## Aminopeptidase (Npepps) in Rattus norvegicus [F1M9V7]

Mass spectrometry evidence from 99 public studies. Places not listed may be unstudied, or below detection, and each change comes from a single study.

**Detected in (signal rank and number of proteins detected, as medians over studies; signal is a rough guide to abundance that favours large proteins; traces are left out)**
NR8383 cells  rank 110 of 6000 (1 study)
neurointermediate lobe of pituitary  rank 160 of 7400 (2 studies, 150 to 170)
oligodendrocyte precursor cells  rank 120 of 3400 (1 study)
medial amygdala  rank 150 of 4500 (1 study)
cortical neurons  rank 140 of 3300 (2 studies, 130 to 160)
frontal cortex  rank 200 of 5800 (2 studies, 93 to 310)
cardiomyocytes  rank 180 of 4000 (3 studies, 94 to 1000)
medial prefrontal cortex  rank 210 of 4500 (1 study)
hippocampus  rank 200 of 4200 (10 studies, middle half 180 to 280)
primitive heart tube  rank 280 of 7100 (1 study)
INS-1 cells  rank 230 of 5000 (1 study)
Sertoli cells  rank 220 of 4400 (1 study)
right atrium  rank 260 of 5700 (1 study)
neocortex  rank 210 of 3300 (1 study)
left atrium  rank 290 of 5600 (1 study)
cardiomyocyte-neuron co-culture  rank 210 of 2500 (1 study)
spermatocytes  rank 280 of 4300 (1 study)
cerebellar white matter  rank 310 of 4900 (1 study)
trigeminal ganglion  rank 300 of 4800 (1 study)
R28 cells  rank 280 of 4200 (1 study)
heart primordium  rank 380 of 7200 (1 study)
INS-1E cells  rank 380 of 6300 (2 studies, 93 to 670)
nucleus accumbens  rank 370 of 5900 (2 studies, 150 to 590)
right ventricle  rank 350 of 5300 (1 study)
left ventricle  rank 360 of 5400 (1 study)
cerebrospinal fluid  rank 150 of 990 (1 study)
spermatids  rank 320 of 4200 (1 study)
cerebellum molecular layer  rank 370 of 5100 (1 study)
spinal cord  rank 430 of 6700 (2 studies, 270 to 590)
visual cortex  rank 260 of 1900 (1 study)
cardiac fibroblasts  rank 310 of 2800 (1 study)
spinal dorsal horn  rank 240 of 1700 (1 study)
cochlea  rank 270 of 2000 (1 study)
heart left ventricle  rank 370 of 3300 (5 studies, 74 to 660)
brain  rank 400 of 3300 (5 studies, 130 to 550)
thymus  rank 460 of 3800 (1 study)
RCS cells  rank 450 of 3400 (1 study)
plantaris muscle  rank 270 of 1100 (1 study)
cerebral cortex  rank 530 of 3900 (1 study)
heart  rank 520 of 3200 (10 studies, middle half 330 to 620)
cultured neuronal cells  rank 760 of 6300 (1 study)
astrocytes  rank 480 of 2200 (2 studies, 450 to 500)
skeletal muscle  rank 620 of 3400 (1 study)
prostate  rank 660 of 3900 (1 study)
lung  rank 930 of 7600 (2 studies, 870 to 980)
PC12 cells  rank 760 of 3700 (2 studies, 740 to 790)
colon  rank 550 of 1800 (1 study)
kidney  rank 1100 of 6200 (4 studies, 670 to 1200)
submandibular gland  rank 960 of 4700 (1 study)
bronchoalveolar lavage fluid  rank 310 of 470 (1 study)
ovary  rank 730 of 2400 (1 study)
tibialis anterior muscle  rank 400 of 640 (1 study)
testis  rank 1100 of 4400 (2 studies, 980 to 1200)
liver  rank 1000 of 3700 (7 studies, 570 to 1300)
kidney tubules  rank 1400 of 5900 (1 study)
bone marrow mesenchymal stromal cells  rank 1600 of 7300 (1 study)
ependymal cells  rank 640 of 1100 (1 study)
atrial cardiomyocytes  rank 1700 of 4400 (1 study)
urine  rank 1100 of 1900 (1 study)
glomerulus  rank 2000 of 6200 (1 study)
primary hepatocytes  rank 1300 of 2200 (1 study)

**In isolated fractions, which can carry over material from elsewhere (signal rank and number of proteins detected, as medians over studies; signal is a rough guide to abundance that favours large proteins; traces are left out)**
frontal cortex, synaptosomes  rank 150 of 6700 (1 study)
hippocampus, synaptoneurosomes  rank 180 of 3800 (1 study)
INS-1E cells, cytoplasm  rank 370 of 6800 (1 study)
hippocampus, synaptosomes  rank 220 of 2100 (1 study)
striatum, membranes  rank 240 of 2400 (1 study)
neonatal ventricular myocytes, culture medium  rank 160 of 620 (1 study)
juxtamedullary renal cortex, depleted of abundant proteins  rank 270 of 1500 (1 study)
cultured neuronal cells, culture medium  rank 410 of 2900 (1 study)
outer renal cortex, depleted of abundant proteins  rank 290 of 1500 (1 study)
L6 myoblasts, membranes  rank 850 of 6200 (1 study)
right ventricle, mitochondria  rank 650 of 2500 (1 study)
INS-1E cells, membranes  rank 2300 of 9300 (1 study)

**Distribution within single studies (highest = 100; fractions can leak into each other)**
brain 100, testis 38, kidney 37, liver 22
fractions of INS-1E cells: cytoplasm 100, whole 37, membranes 8, nucleus 2

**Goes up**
thapsigargin 200 nM (24 h) vs untreated, in rat INS-1E insulinoma cells: 2.1-fold (n=2)
7-day myotubes vs undifferentiated myoblasts, in membrane-enriched fraction of rat L6 myoblast cell line differentiated into myotubes: 1.6-fold (n=3)

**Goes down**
bile acid diet (1% w/w, 10 days) vs control diet, in colonic epithelial cells isolated from male Wistar Munich rats: 1.4-fold (n=5)
Tbx18 transduction vs GFP transduction, in neonatal rat ventricular myocytes in culture: 1.5-fold (n=5)

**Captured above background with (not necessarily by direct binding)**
biotinylated (+H2O2) vs non-activated (-H2O2) Cavβ2b-APEX2 pull-down, in streptavidin pull-downs from adult rat cardiomyocytes expressing Cavβ2b-V5-APEX2, treated with biotin-phenol: quantified only in with H2O2 (n=3)

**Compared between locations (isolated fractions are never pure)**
brain vs liver, in Rattus norvegicus: 3.9-fold higher (n=3)
cardiac fibroblasts vs cardiomyocytes, in Rattus norvegicus: 2-fold lower (n=3)
defect callus with scaffold vs contralateral bone, diabetic rats, 21 days, in femoral bone tissue of rats: 1.4-fold lower (n=4)
cytoplasm vs total lysate, in Rattus norvegicus INS-1E cells: 2-fold higher (n=3)
membrane fraction vs total lysate, in Rattus norvegicus INS-1E cells: 6-fold lower (n=3)
nucleus vs total lysate, in Rattus norvegicus INS-1E cells: 21-fold lower (n=3)
kidney vs liver, in Rattus norvegicus: 1.6-fold higher (n=3)
tubules vs glomeruli, after ex vivo perifusion, in Rattus norvegicus: 2.2-fold higher (n=3)
leg muscle vs kidney, in Rattus norvegicus: 1.6-fold higher (n=4)
testis vs liver, in Rattus norvegicus: 1.8-fold higher (n=3)